== Cricetulus griseus I79_006744 Lactase-like protein [G3H8N4] ==

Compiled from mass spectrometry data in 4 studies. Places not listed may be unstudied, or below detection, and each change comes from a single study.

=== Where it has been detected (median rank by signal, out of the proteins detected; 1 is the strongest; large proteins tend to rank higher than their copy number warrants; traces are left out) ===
  CHO-K1GS cells	rank 180 of 4700 (1 study)
  CHO-K1 cells	rank 790 of 4400 (3 studies, 100 to 1100)

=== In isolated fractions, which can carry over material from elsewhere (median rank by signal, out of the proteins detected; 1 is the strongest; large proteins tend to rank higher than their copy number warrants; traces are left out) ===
  CHO cells, subcellular fractions pooled	rank 180 of 4600 (1 study)